**Polar metabolites in stool from people without inflammatory bowel disease (HILIC positive mode)**

Stool was collected from adults without inflammatory bowel disease, who served as controls in a study of Crohn's disease and ulcerative colitis. The samples came from a US gastroenterology clinic and a Dutch home-collection cohort. Homogenized stool was profiled by hydrophilic-interaction liquid chromatography–mass spectrometry in positive ion mode, which favours small polar compounds such as amino acids, nucleosides and carnitines. The stool metabolome mixes compounds from diet, host secretions and gut bacteria.

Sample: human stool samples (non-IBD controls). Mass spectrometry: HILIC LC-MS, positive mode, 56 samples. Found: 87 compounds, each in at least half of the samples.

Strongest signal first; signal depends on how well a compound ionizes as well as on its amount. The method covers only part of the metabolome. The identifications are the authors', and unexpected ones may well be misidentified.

Hypoxanthine; Gamma-butyrobetaine; Proline; Phenylalanine; Leucine; Choline; Urobilin: found in 55 of 56; Isoleucine; Urocanic acid; Valine.
Nicotinic acid; Lysine; N-Acetylspermidine; Glutamic acid; Methionine; Citrulline; Thiamine; Tyrosine; Alanine; Tryptophan.
N-Methylproline; Arginine; Acetylcholine: found in 55 of 56; Proline betaine: found in 54 of 56; Sphinganine; Pipecolic acid; N-Acetylhistidine; Pantothenic acid; Glutamine; Carnitine: found in 55 of 56.
7-Methylguanine: found in 55 of 56; Pyridoxamine; Pyroglutamic acid: found in 55 of 56; Threonine; CAR 20:4; Piperine; Trimethyllysine; N-Acetylglutamic acid; Serine; Bilirubin.
Methionine sulfoxide; Inosine: found in 54 of 56; Imidazolepropionic acid; N-Acetylputrescine: found in 54 of 56; Trigonelline: found in 54 of 56; Betaine: found in 52 of 56; Dimethyllysine; N-Acetylarginine; Taurine; 5-Acetylamino-6-amino-3-methyluracil: found in 54 of 56.
LPE 16:0; Deoxyinosine: found in 49 of 56; ADMA; Asymmetric dimethylarginine or Symmetric dimethylarginine; Putrescine: found in 52 of 56; 8-Hydroxy-2'-deoxyguanosine; Creatinine: found in 52 of 56; Linoleoyl ethanolamide: found in 55 of 56; Cytosine: found in 54 of 56; Caffeine: found in 52 of 56.
1-Methylguanine: found in 54 of 56; 5alpha-Cholestanol: found in 51 of 56; 3-Methylhistidine; Phytosphingosine; Histamine: found in 52 of 56; N1,N12-Diacetylspermine: found in 52 of 56; Kynurenic acid: found in 53 of 56; Ornithine; Creatine: found in 54 of 56; 2-Hydroxyphenethylamine.
NMMA: found in 55 of 56; 3-Methylxanthine: found in 37 of 56; 2'-Deoxyadenosine: found in 48 of 56; beta-Alanine; Harman: found in 54 of 56; 4-Guanidinobutanoic acid: found in 53 of 56; CAR 18:0: found in 50 of 56; Hydroxyproline; LPC 18:0: found in 47 of 56; LPC 18:1: found in 43 of 56.
1-Methylnicotinamide: found in 31 of 56; Asparagine: found in 41 of 56; Anserine: found in 50 of 56; PC 36:2: found in 41 of 56; CAR 20:0: found in 44 of 56; CAR 18:1: found in 38 of 56; CAR 16:0: found in 36 of 56.

Free amino acids such as proline, phenylalanine, leucine, isoleucine and valine rank high, reflecting dietary protein breakdown and bacterial proteolysis in the colon. Urobilin, a bacterial reduction product of bilirubin, and gamma-butyrobetaine, an intermediate of microbial carnitine metabolism, are also prominent.